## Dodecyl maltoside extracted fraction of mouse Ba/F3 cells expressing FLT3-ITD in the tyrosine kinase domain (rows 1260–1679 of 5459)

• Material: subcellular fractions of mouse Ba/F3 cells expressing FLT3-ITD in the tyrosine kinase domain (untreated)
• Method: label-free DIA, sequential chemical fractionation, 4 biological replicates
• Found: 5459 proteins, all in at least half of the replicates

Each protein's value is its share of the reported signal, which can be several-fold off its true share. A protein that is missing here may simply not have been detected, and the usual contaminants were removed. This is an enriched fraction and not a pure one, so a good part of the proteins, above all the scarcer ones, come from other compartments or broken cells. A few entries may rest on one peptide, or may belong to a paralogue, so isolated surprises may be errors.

1260. Orai1; 95 ppm, annotated in: cell membrane and basolateral cell membrane
1261. Fgfr1op2; 94 ppm, annotated in: cytoplasm
1262. Chchd1; 94 ppm, annotated in: mitochondrion and nucleus
1263. Psmd14; 94 ppm
1264. Strn3; 94 ppm, annotated in: cytoplasm and membrane
1265. Mcl1; 94 ppm, annotated in: membrane and cytoplasm
1266. Tgfb1; 94 ppm, annotated in: secreted and extracellular space
1267. Aaas; 94 ppm, annotated in: nucleus and nuclear pore complex
1268. Epdr1; 94 ppm, annotated in: lysosome and secreted
1269. Odr4; 93 ppm, annotated in: membrane
1270. Anxa1; 93 ppm, annotated in: nucleus and cytoplasm
1271. Mlycd; 93 ppm, annotated in: cytoplasm and mitochondrion
1272. Icam1; 93 ppm, annotated in: membrane
1273. Slc30a7; 93 ppm, annotated in: Golgi and cytoplasmic vesicle
1274. St13; 93 ppm, annotated in: cytoplasm
1275. Enpp4; 93 ppm, annotated in: cell membrane
1276. Ptcd2; 92 ppm, annotated in: mitochondrion
1277. Bst2; 92 ppm, annotated in: Golgi and cell membrane
1278. Pgs1; 92 ppm, annotated in: mitochondrion
1279. Tax1bp1; 92 ppm, annotated in: cytoplasm and mitochondrion
1280. Sec61b; 92 ppm, annotated in: endoplasmic reticulum
1281. Tmem214; 92 ppm, annotated in: endoplasmic reticulum
1282. Armc1; 92 ppm, annotated in: cytoplasm and mitochondrion
1283. Gls2; 91 ppm, annotated in: mitochondrion
1284. Man2a2; 91 ppm, annotated in: Golgi
1285. Sys1; 91 ppm, annotated in: Golgi
1286. Qsox2; 91 ppm, annotated in: membrane
1287. Slc18a2; 91 ppm, annotated in: cytoplasmic vesicle and secretory vesicle
1288. Prpf19; 91 ppm, annotated in: nucleus and nucleoplasm
1289. Cyb5r1; 91 ppm, annotated in: membrane
1290. Rsad1; 91 ppm, annotated in: mitochondrion
1291. Pdss2; 90 ppm, annotated in: mitochondrion
1292. Slc35c1; 90 ppm, annotated in: Golgi
1293. Srp14; 90 ppm, annotated in: cytoplasm
1294. Erh; 90 ppm, annotated in: nucleus
1295. Copb1; 90 ppm, annotated in: cytoplasm and Golgi
1296. Pus1; 90 ppm, annotated in: nucleus and cytoplasm
1297. Krtcap2; 90 ppm, annotated in: endoplasmic reticulum
1298. Ndufa1; 89 ppm, annotated in: mitochondrion
1299. Golph3l; 89 ppm, annotated in: Golgi
1300. Stub1; 89 ppm, annotated in: cytoplasm and nucleus
1301. 0610012G03Rik; 89 ppm
1302. Sfxn2; 89 ppm, annotated in: mitochondrion
1303. Micu1; 89 ppm, annotated in: mitochondrion
1304. Galnt2; 89 ppm, annotated in: Golgi and secreted
1305. Top1; 89 ppm, annotated in: nucleus and nucleolus
1306. Tmem70; 89 ppm, annotated in: mitochondrion
1307. Icam2; 89 ppm, annotated in: membrane and cell projection
1308. Echdc1; 89 ppm, annotated in: cytoplasm and cytosol
1309. Rhbdd1; 88 ppm, annotated in: endoplasmic reticulum and mitochondrion
1310. Sdf2l1; 88 ppm, annotated in: endoplasmic reticulum
1311. Bnip3l; 88 ppm, annotated in: nucleus and endoplasmic reticulum
1312. Mrpl52; 88 ppm, annotated in: mitochondrion
1313. Skp2; 88 ppm, annotated in: cytoplasm and nucleus
1314. Pon2; 88 ppm, annotated in: membrane
1315. Hsdl1; 88 ppm, annotated in: mitochondrion
1316. Lyrm2; 88 ppm, annotated in: mitochondrion
1317. Psma1; 87 ppm, annotated in: cytoplasm and nucleus
1318. Tamm41; 87 ppm, annotated in: mitochondrion
1319. Coro1a; 87 ppm, annotated in: cytoplasm and cytoskeleton
1320. Pgd; 87 ppm, annotated in: cytoplasm
1321. Gba; 87 ppm
1322. Eif3a; 87 ppm, annotated in: cytoplasm and cytoskeleton
1323. Sigmar1; 87 ppm, annotated in: nucleus and cytoplasmic vesicle
1324. Ggt7; 87 ppm, annotated in: membrane
1325. Msra; 87 ppm, annotated in: mitochondrion and cytoplasm
1326. G3bp1; 87 ppm, annotated in: cytoplasm and cytosol
1327. Mrpl33; 87 ppm, annotated in: mitochondrion
1328. Hsd17b11; 87 ppm, annotated in: endoplasmic reticulum and lipid droplet
1329. Sepsecs; 87 ppm, annotated in: cytoplasm
1330. Dnpep; 86 ppm, annotated in: cytoplasm
1331. Rhot1; 86 ppm, annotated in: mitochondrion
1332. Zc3hav1; 86 ppm, annotated in: cytoplasm and nucleus
1333. Copb2; 86 ppm, annotated in: cytoplasm and cytosol
1334. Pld3; 85 ppm, annotated in: endoplasmic reticulum and lysosome
1335. Mccc2; 85 ppm, annotated in: mitochondrion
1336. Cct2; 85 ppm, annotated in: cytoplasm
1337. Cox17; 85 ppm, annotated in: mitochondrion and cytoplasm
1338. Rnps1; 85 ppm, annotated in: nucleus and cytoplasm
1339. Plxdc2; 84 ppm, annotated in: membrane
1340. Spryd7; 84 ppm
1341. Lst1; 84 ppm, annotated in: membrane
1342. Tmppe; 84 ppm
1343. Wwox; 84 ppm, annotated in: cytoplasm and nucleus
1344. Dcakd; 84 ppm
1345. Gdi2; 83 ppm, annotated in: cytoplasm and membrane
1346. Recql5; 83 ppm, annotated in: nucleus and nucleoplasm
1347. Ndc1; 83 ppm, annotated in: nucleus and nuclear pore complex
1348. Tmem59; 83 ppm, annotated in: late endosome membrane and lysosome
1349. Il3ra; 83 ppm, annotated in: cell membrane and endomembrane system
1350. Exog; 83 ppm, annotated in: mitochondrion
1351. Erbin; 83 ppm, annotated in: cell junction and hemidesmosome
1352. Slc4a7; 83 ppm, annotated in: basolateral cell membrane and apical cell membrane
1353. Sqle; 83 ppm, annotated in: microsome membrane and endoplasmic reticulum
1354. Asna1; 83 ppm
1355. Inf2; 83 ppm, annotated in: cytoplasm and perinuclear region
1356. Mcm7; 83 ppm, annotated in: nucleus and chromosome
1357. Fundc2; 82 ppm, annotated in: mitochondrion and nucleus
1358. Atp11b; 82 ppm, annotated in: recycling endosome membrane and early endosome
1359. Ergic2; 82 ppm, annotated in: endoplasmic reticulum and Golgi
1360. Hsdl2; 82 ppm, annotated in: peroxisome and mitochondrion
1361. Slc25a31; 81 ppm, annotated in: mitochondrion and membrane
1362. Cdk5rap3; 81 ppm, annotated in: endoplasmic reticulum and cytoplasm
1363. Cers5; 81 ppm, annotated in: endoplasmic reticulum
1364. Phgdh; 81 ppm
1365. Mccc1; 81 ppm, annotated in: mitochondrion
1366. Pqlc3; 81 ppm
1367. Lclat1; 81 ppm, annotated in: endoplasmic reticulum
1368. Dynll2; 81 ppm, annotated in: cytoplasm and cytoskeleton
1369. Vps35; 81 ppm, annotated in: cytoplasm and membrane
1370. Smg9; 81 ppm
1371. Eef1b; 80 ppm
1372. Retreg3; 80 ppm, annotated in: endoplasmic reticulum
1373. Rtn4ip1; 80 ppm, annotated in: mitochondrion
1374. Tcp1; 80 ppm, annotated in: cytoplasm and cytosol
1375. Dazap1; 80 ppm, annotated in: cytoplasm and nucleus
1376. Ppox; 80 ppm, annotated in: mitochondrion
1377. Pign; 80 ppm, annotated in: endoplasmic reticulum
1378. Tm7sf3; 80 ppm, annotated in: cell membrane
1379. Srsf6; 80 ppm, annotated in: nucleus
1380. Ccdc134; 80 ppm, annotated in: endoplasmic reticulum and secreted
1381. Atox1; 80 ppm
1382. Psen1; 80 ppm, annotated in: endoplasmic reticulum and Golgi
1383. Mfn2; 80 ppm, annotated in: mitochondrion
1384. Guk1; 80 ppm, annotated in: photoreceptor inner segment and cytoplasm
1385. Acsl4; 80 ppm, annotated in: mitochondrion and peroxisome
1386. Abcd3; 79 ppm, annotated in: peroxisome
1387. Epx; 79 ppm, annotated in: cytoplasmic granule
1388. Tspan8; 79 ppm, annotated in: cell membrane
1389. Abcb10; 79 ppm, annotated in: mitochondrion
1390. Srsf5; 79 ppm, annotated in: nucleus
1391. Auh; 79 ppm, annotated in: mitochondrion
1392. Ern1; 79 ppm, annotated in: endoplasmic reticulum
1393. Pptc7; 78 ppm, annotated in: mitochondrion
1394. Tmem186; 78 ppm, annotated in: mitochondrion
1395. Hdhd3; 78 ppm
1396. Rab4b; 78 ppm, annotated in: cell membrane and early endosome membrane
1397. Psmb1; 78 ppm, annotated in: cytoplasm and nucleus
1398. Slc25a30; 78 ppm, annotated in: mitochondrion
1399. Plod1; 78 ppm, annotated in: rough endoplasmic reticulum membrane
1400. Slc25a32; 77 ppm, annotated in: mitochondrion
1401. Msmo1; 77 ppm, annotated in: endoplasmic reticulum
1402. Ptpra; 77 ppm, annotated in: cell membrane and cell junction
1403. Gna13; 77 ppm, annotated in: membrane and melanosome
1404. Timm8a1; 77 ppm, annotated in: mitochondrion
1405. Nedd4; 77 ppm, annotated in: cytoplasm and nucleus
1406. Rab27b; 77 ppm, annotated in: membrane and late endosome
1407. Dstn; 77 ppm
1408. Tfb2m; 77 ppm, annotated in: mitochondrion
1409. Hacd2; 77 ppm, annotated in: endoplasmic reticulum
1410. Psmd1; 77 ppm
1411. Stx6; 77 ppm, annotated in: Golgi and recycling endosome membrane
1412. Tmem97; 77 ppm, annotated in: rough endoplasmic reticulum membrane and nucleus
1413. Eif4b; 76 ppm
1414. Rp2; 76 ppm, annotated in: cell membrane and cell projection
1415. Srp9; 76 ppm, annotated in: cytoplasm
1416. Sf1; 76 ppm, annotated in: nucleus
1417. Nop16; 76 ppm, annotated in: nucleus and nucleolus
1418. Vps45; 76 ppm, annotated in: Golgi and endosome membrane
1419. Gtpbp3; 76 ppm, annotated in: mitochondrion
1420. Nap1l1; 76 ppm, annotated in: nucleus and cytoplasm
1421. Rdh14; 76 ppm
1422. Rbfa; 76 ppm, annotated in: mitochondrion
1423. Lamtor4; 76 ppm, annotated in: lysosome
1424. S100a9; 76 ppm, annotated in: secreted and cytoplasm
1425. Eif3f; 76 ppm, annotated in: cytoplasm
1426. Ap2m1; 75 ppm, annotated in: cell membrane and membrane
1427. Rdh13; 75 ppm, annotated in: mitochondrion
1428. Psat1; 75 ppm
1429. Hgsnat; 75 ppm, annotated in: lysosome
1430. Elac2; 75 ppm, annotated in: mitochondrion and nucleus
1431. Nploc4; 75 ppm, annotated in: cytoplasm and cytosol
1432. Celf1; 75 ppm, annotated in: nucleus and cytoplasm
1433. Mars2; 75 ppm, annotated in: mitochondrion
1434. Psmc3; 74 ppm, annotated in: cytoplasm and nucleus
1435. Gosr1; 74 ppm, annotated in: Golgi
1436. Gk5; 74 ppm, annotated in: cytoplasm
1437. Tmed3; 74 ppm, annotated in: endoplasmic reticulum and Golgi
1438. Nono; 74 ppm, annotated in: nucleus and nucleolus
1439. Psmc2; 74 ppm, annotated in: cytoplasm
1440. Suox; 74 ppm, annotated in: mitochondrion
1441. Timm9; 74 ppm, annotated in: mitochondrion
1442. H2-DMb1; 74 ppm, annotated in: late endosome membrane and lysosome
1443. Slc27a4; 74 ppm, annotated in: endoplasmic reticulum
1444. Prrc2c; 74 ppm, annotated in: cytoplasm and stress granule
1445. Nop2; 74 ppm, annotated in: nucleus and nucleolus
1446. Romo1; 74 ppm, annotated in: mitochondrion
1447. Sf3b2; 73 ppm, annotated in: nucleus
1448. Dnajc13; 73 ppm
1449. Smim15; 73 ppm, annotated in: membrane
1450. Slc38a2; 73 ppm, annotated in: cell membrane
1451. Acot7; 73 ppm, annotated in: cytoplasm and cytosol
1452. Creg1; 73 ppm, annotated in: secreted
1453. Pars2; 73 ppm, annotated in: mitochondrion
1454. Osbp; 73 ppm, annotated in: cytoplasm and cytosol
1455. Mcee; 73 ppm, annotated in: mitochondrion
1456. Cnpy2; 73 ppm, annotated in: endoplasmic reticulum
1457. Scarb2; 73 ppm, annotated in: lysosome
1458. Psma3; 73 ppm, annotated in: cytoplasm and nucleus
1459. Hnrnph2; 73 ppm, annotated in: nucleus and nucleoplasm
1460. Pip4p2; 73 ppm, annotated in: late endosome membrane and lysosome
1461. Dnajc5; 73 ppm, annotated in: cytoplasm and cytosol
1462. Bcl2l1; 72 ppm, annotated in: mitochondrion and nucleus
1463. Capg; 72 ppm, annotated in: nucleus and cytoplasm
1464. Dhx30; 72 ppm, annotated in: cytoplasm and mitochondrion
1465. Hmgn5; 72 ppm, annotated in: nucleus
1466. Clic1; 72 ppm, annotated in: nucleus and cytoplasm
1467. Psma4; 72 ppm, annotated in: cytoplasm and nucleus
1468. Spr; 72 ppm, annotated in: cytoplasm
1469. Mtmr3; 72 ppm, annotated in: cytoplasm and cytosol
1470. Caprin1; 72 ppm, annotated in: cytoplasm and cytoplasmic ribonucleoprotein granule
1471. Vps26a; 72 ppm, annotated in: cytoplasm and endosome membrane
1472. Snrpa1; 72 ppm, annotated in: nucleus
1473. Jagn1; 72 ppm, annotated in: endoplasmic reticulum
1474. Rce1; 72 ppm, annotated in: endoplasmic reticulum
1475. Smdt1; 72 ppm, annotated in: mitochondrion
1476. Fabp5; 72 ppm, annotated in: cytoplasm and nucleus
1477. Nsun2; 71 ppm, annotated in: nucleus and nucleolus
1478. Itpr3; 71 ppm, annotated in: endoplasmic reticulum and cytoplasmic vesicle
1479. Chchd6; 71 ppm, annotated in: mitochondrion
1480. Mrps18c; 71 ppm, annotated in: mitochondrion
1481. Lpcat1; 71 ppm, annotated in: endoplasmic reticulum and Golgi
1482. Dhcr7; 71 ppm, annotated in: endoplasmic reticulum
1483. Rpl37; 71 ppm, annotated in: cytoplasm
1484. Eif3c; 71 ppm, annotated in: cytoplasm
1485. Mtch1; 71 ppm, annotated in: mitochondrion
1486. Pdzk1ip1; 71 ppm, annotated in: apical cell membrane
1487. Msn; 71 ppm, annotated in: cell membrane and cytoplasm
1488. Cap1; 71 ppm, annotated in: cell membrane
1489. Hist1h1c; 71 ppm
1490. Dnaja2; 70 ppm, annotated in: membrane
1491. Emp3; 70 ppm, annotated in: membrane
1492. Alg2; 70 ppm, annotated in: endoplasmic reticulum
1493. Kars; 70 ppm
1494. Opa3; 70 ppm, annotated in: mitochondrion
1495. Setmar; 70 ppm, annotated in: nucleus and chromosome
1496. Fam3a; 70 ppm, annotated in: secreted
1497. Mrto4; 70 ppm, annotated in: nucleus and nucleolus
1498. Grb2; 70 ppm, annotated in: nucleus and cytoplasm
1499. Strip1; 70 ppm, annotated in: cytoplasm
1500. Ptbp2; 70 ppm, annotated in: nucleus
1501. Abcb6; 70 ppm, annotated in: cell membrane and mitochondrion
1502. Bicra; 70 ppm, annotated in: nucleus
1503. Rnf5; 69 ppm, annotated in: cell membrane and mitochondrion
1504. Uqcc1; 69 ppm, annotated in: mitochondrion and cytoplasmic vesicle
1505. Vps29; 69 ppm, annotated in: cytoplasm and membrane
1506. Fuca1; 69 ppm, annotated in: lysosome
1507. B3GNT2; 69 ppm, annotated in: Golgi
1508. Cct4; 69 ppm, annotated in: cytoplasm and melanosome
1509. Strn4; 69 ppm, annotated in: cytoplasm and membrane
1510. Lactb; 69 ppm, annotated in: mitochondrion
1511. Anp32b; 69 ppm, annotated in: nucleus
1512. Lyplal1; 69 ppm, annotated in: cytoplasm and cytosol
1513. Ndufa3; 68 ppm, annotated in: mitochondrion
1514. Mgat1; 68 ppm, annotated in: Golgi and cytoplasm
1515. Mtpn; 68 ppm, annotated in: cytoplasm and nucleus
1516. Qdpr; 68 ppm
1517. Ahcyl1; 68 ppm, annotated in: endoplasmic reticulum and cytoplasm
1518. Mcm5; 68 ppm, annotated in: nucleus and chromosome
1519. Mthfd1; 68 ppm, annotated in: cytoplasm
1520. Fech; 68 ppm, annotated in: mitochondrion
1521. B4galt5; 67 ppm, annotated in: Golgi
1522. Tomm6; 67 ppm, annotated in: mitochondrion
1523. Ndufb2; 67 ppm, annotated in: mitochondrion
1524. Slc22a3; 67 ppm, annotated in: cell membrane and apical cell membrane
1525. Tgm2; 67 ppm, annotated in: cytoplasm and cytosol
1526. Cnnm3; 67 ppm, annotated in: cell membrane
1527. Tmed1; 67 ppm, annotated in: cell membrane and endoplasmic reticulum
1528. Tex2; 67 ppm, annotated in: endoplasmic reticulum and nucleus
1529. Thg1l; 67 ppm, annotated in: cytoplasm and mitochondrion
1530. Slc33a1; 67 ppm, annotated in: endoplasmic reticulum
1531. Uqcc3; 67 ppm, annotated in: mitochondrion
1532. Psma5; 67 ppm, annotated in: cytoplasm and nucleus
1533. Sec24a; 67 ppm, annotated in: cytoplasmic vesicle and copii-coated vesicle membrane
1534. Dmac2l; 67 ppm, annotated in: mitochondrion
1535. Ndufaf5; 67 ppm, annotated in: mitochondrion
1536. TMEM229B; 67 ppm, annotated in: membrane
1537. Pigu; 66 ppm, annotated in: endoplasmic reticulum
1538. 1700021F05Rik; 66 ppm
1539. Kiaa2013; 66 ppm, annotated in: membrane
1540. Slc39a11; 66 ppm, annotated in: cell membrane and nucleus
1541. Mki67; 66 ppm, annotated in: chromosome and nucleus
1542. Psme1; 66 ppm
1543. Upf1; 66 ppm, annotated in: cytoplasm and p-body
1544. Dmac1; 66 ppm, annotated in: mitochondrion
1545. Eif3g; 66 ppm, annotated in: cytoplasm and nucleus
1546. Atp6v1c1; 66 ppm, annotated in: cytoplasmic vesicle and secretory vesicle
1547. Tspan3; 66 ppm, annotated in: membrane
1548. Akr1b10; 65 ppm
1549. Emb; 65 ppm, annotated in: cell membrane and synapse
1550. Tpd52l2; 65 ppm
1551. Naglu; 65 ppm
1552. Srrm2; 65 ppm, annotated in: nucleus
1553. Anp32a; 65 ppm, annotated in: nucleus and cytoplasm
1554. Cst3; 65 ppm, annotated in: secreted
1555. Synj2bp; 65 ppm, annotated in: mitochondrion and cytoplasm
1556. Zfpl1; 65 ppm, annotated in: Golgi
1557. Atic; 65 ppm, annotated in: cytoplasm and cytosol
1558. Cct3; 65 ppm, annotated in: cytoplasm
1559. Chmp6; 64 ppm, annotated in: endomembrane system and endosome membrane
1560. Clptm1l; 64 ppm, annotated in: endoplasmic reticulum
1561. Pex6; 64 ppm, annotated in: cytoplasm and cytosol
1562. Ptbp3; 64 ppm
1563. Abhd12; 64 ppm, annotated in: endoplasmic reticulum and mitochondrion
1564. Fam210a; 64 ppm, annotated in: membrane and mitochondrion
1565. Larp4; 64 ppm, annotated in: cytoplasm and stress granule
1566. Lipa; 64 ppm, annotated in: lysosome
1567. Psmc5; 64 ppm, annotated in: cytoplasm and nucleus
1568. Scd2; 64 ppm, annotated in: endoplasmic reticulum and microsome membrane
1569. Gcn1; 64 ppm, annotated in: cytoplasm
1570. Psmb4; 63 ppm, annotated in: cytoplasm and nucleus
1571. Lrp12; 63 ppm, annotated in: membrane and coated pit
1572. Slc4a2; 63 ppm, annotated in: apical cell membrane and basolateral cell membrane
1573. Acta1; 63 ppm, annotated in: cytoplasm and cytoskeleton
1574. Scin; 63 ppm, annotated in: cytoplasm and cytoskeleton
1575. Nars2; 63 ppm, annotated in: mitochondrion
1576. Snu13; 63 ppm, annotated in: nucleus and nucleolus
1577. Snrpf; 63 ppm, annotated in: cytoplasm and cytosol
1578. Mettl17; 63 ppm, annotated in: mitochondrion
1579. Psmc1; 62 ppm, annotated in: cytoplasm and nucleus
1580. Slc8a2; 62 ppm, annotated in: cell membrane and basolateral cell membrane
1581. Wars2; 62 ppm, annotated in: mitochondrion
1582. B4galt1; 62 ppm, annotated in: Golgi and cell membrane
1583. Nudc; 62 ppm, annotated in: cytoplasm and cytoskeleton
1584. Myl6; 62 ppm
1585. Jak1; 62 ppm, annotated in: endomembrane system
1586. Prkar1a; 62 ppm, annotated in: cell membrane
1587. Slc39a4; 62 ppm, annotated in: cell membrane and recycling endosome membrane
1588. Sdhaf4; 62 ppm, annotated in: mitochondrion
1589. Ube2j2; 62 ppm, annotated in: endoplasmic reticulum
1590. Nt5dc3; 62 ppm
1591. Golgb1; 62 ppm
1592. Kyat1; 62 ppm, annotated in: cytoplasm and cytosol
1593. Ndrg1; 62 ppm, annotated in: cytoplasm and cytosol
1594. Atp6v0c; 62 ppm, annotated in: cytoplasmic vesicle and clathrin-coated vesicle membrane
1595. Snrpa; 62 ppm, annotated in: nucleus
1596. Ddx6; 61 ppm, annotated in: cytoplasm and p-body
1597. Psmb2; 61 ppm, annotated in: cytoplasm and nucleus
1598. Acin1; 61 ppm, annotated in: nucleus and nucleoplasm
1599. Srp68; 61 ppm, annotated in: cytoplasm and nucleus
1600. Rala; 61 ppm, annotated in: cell membrane and cleavage furrow
1601. Hnrnpa3; 61 ppm, annotated in: nucleus
1602. Scamp1; 61 ppm, annotated in: Golgi and recycling endosome membrane
1603. Wls; 61 ppm, annotated in: Golgi and cytoplasmic vesicle membrane
1604. Sppl2a; 61 ppm, annotated in: late endosome membrane and lysosome
1605. Blmh; 61 ppm, annotated in: cytoplasm and cytoplasmic granule
1606. Vars; 61 ppm
1607. Mettl15; 61 ppm, annotated in: mitochondrion
1608. Slc25a23; 61 ppm, annotated in: mitochondrion
1609. Vkorc1; 61 ppm, annotated in: endoplasmic reticulum
1610. Bola3; 60 ppm, annotated in: mitochondrion
1611. Ap2b1; 60 ppm, annotated in: cell membrane and membrane
1612. Hk3; 60 ppm
1613. Hist1h1a; 60 ppm
1614. Fars2; 60 ppm, annotated in: mitochondrion
1615. Atp1a2; 60 ppm, annotated in: membrane and cell membrane
1616. Oxld1; 60 ppm
1617. Slc35e1; 60 ppm, annotated in: membrane
1618. Srp72; 60 ppm
1619. Tefm; 60 ppm, annotated in: mitochondrion
1620. St8sia4; 60 ppm, annotated in: Golgi and secreted
1621. Ostf1; 60 ppm, annotated in: cytoplasm
1622. Fkbp4; 60 ppm, annotated in: cytoplasm and cytosol
1623. Pnkd; 60 ppm, annotated in: cell membrane and mitochondrion
1624. Ldlr; 60 ppm, annotated in: cell membrane and membrane
1625. Entpd6; 60 ppm, annotated in: Golgi and secreted
1626. Smim4; 60 ppm
1627. Tmem219; 60 ppm, annotated in: cell membrane
1628. Ddx28; 60 ppm, annotated in: nucleus and mitochondrion
1629. Hspa4; 60 ppm, annotated in: cytoplasm
1630. Spg7; 60 ppm, annotated in: mitochondrion
1631. Stxbp3; 60 ppm, annotated in: cytoplasm and cytosol
1632. Man2b2; 59 ppm, annotated in: secreted
1633. Ap1m1; 59 ppm, annotated in: Golgi and cytoplasmic vesicle
1634. Rcn2; 59 ppm, annotated in: endoplasmic reticulum
1635. Abca2; 59 ppm, annotated in: endosome membrane and lysosome
1636. Serinc3; 59 ppm, annotated in: cell membrane and Golgi
1637. Nif3l1; 59 ppm, annotated in: cytoplasm and nucleus
1638. Selenof; 59 ppm, annotated in: endoplasmic reticulum
1639. Ube2n; 59 ppm, annotated in: nucleus and cytoplasm
1640. Mfge8; 59 ppm, annotated in: membrane and secreted
1641. Fxyd5; 59 ppm, annotated in: cell membrane and basolateral cell membrane
1642. Tmem177; 59 ppm, annotated in: mitochondrion
1643. Bbc3; 59 ppm, annotated in: mitochondrion
1644. U2af1; 59 ppm, annotated in: nucleus
1645. B3galnt2; 59 ppm, annotated in: Golgi and endoplasmic reticulum
1646. Psma6; 59 ppm, annotated in: cytoplasm and nucleus
1647. Mdh1; 59 ppm, annotated in: cytoplasm and cytosol
1648. Tomm40l; 59 ppm, annotated in: mitochondrion
1649. Slc7a11; 59 ppm, annotated in: cell membrane and cell projection
1650. Anxa4; 59 ppm, annotated in: zymogen granule membrane
1651. Nudt18; 59 ppm
1652. Serhl; 58 ppm, annotated in: cytoplasm and perinuclear region
1653. Ube2c; 58 ppm
1654. Mrpl57; 58 ppm, annotated in: mitochondrion
1655. Hp1bp3; 58 ppm, annotated in: nucleus and chromosome
1656. Kctd9; 58 ppm
1657. Tspan31; 58 ppm, annotated in: membrane
1658. Irgm1; 58 ppm, annotated in: Golgi and cell membrane
1659. Desi2; 58 ppm, annotated in: cytoplasm
1660. Lamtor3; 58 ppm, annotated in: late endosome membrane
1661. Hprt1; 58 ppm, annotated in: cytoplasm
1662. Snap29; 58 ppm, annotated in: cytoplasm and Golgi
1663. Tyw1; 58 ppm
1664. Thrap3; 58 ppm, annotated in: nucleus and nucleoplasm
1665. Psma7; 58 ppm, annotated in: cytoplasm and nucleus
1666. Dkc1; 58 ppm, annotated in: nucleus and nucleolus
1667. Nme4; 57 ppm, annotated in: mitochondrion
1668. Bad; 57 ppm, annotated in: mitochondrion and cytoplasm
1669. Rap2a; 57 ppm, annotated in: midbody and cell projection
1670. Rgs19; 57 ppm, annotated in: membrane
1671. Fbxl20; 57 ppm, annotated in: cytoplasm
1672. Gpd1l; 57 ppm, annotated in: cytoplasm
1673. Ap2a1; 57 ppm, annotated in: cell membrane and membrane
1674. Bcl2l11; 57 ppm, annotated in: membrane and mitochondrion
1675. Rasa3; 57 ppm
1676. Oxsm; 57 ppm, annotated in: mitochondrion
1677. Macrod1; 57 ppm, annotated in: nucleus
1678. Nrm; 57 ppm, annotated in: nucleus
1679. Rpusd4; 56 ppm, annotated in: mitochondrion and nucleus